Vitis vinifera Carboxypeptidase (VIT_01s0011g02000)

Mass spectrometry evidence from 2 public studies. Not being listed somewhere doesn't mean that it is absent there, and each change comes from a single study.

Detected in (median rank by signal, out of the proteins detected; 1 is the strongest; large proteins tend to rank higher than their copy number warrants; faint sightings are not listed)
- berry skin | #150 of 1000 (1 study)
- berry skin (Vitis vinifera with Vitis berlandieri with Vitis riparia) | #240 of 1000 (1 study)
- berry skin (Vitis vinifera with Vitis labrusca) | #470 of 820 (1 study)
- leaf petiole | #1300 of 3900 (1 study)
- leaf | #1100 of 2300 (1 study)
- leaf petiole (Vitis vinifera with Grapevine red blotch virus) | #1900 of 4000 (1 study)
- leaf (Vitis vinifera with Grapevine red blotch virus) | #1600 of 2400 (1 study)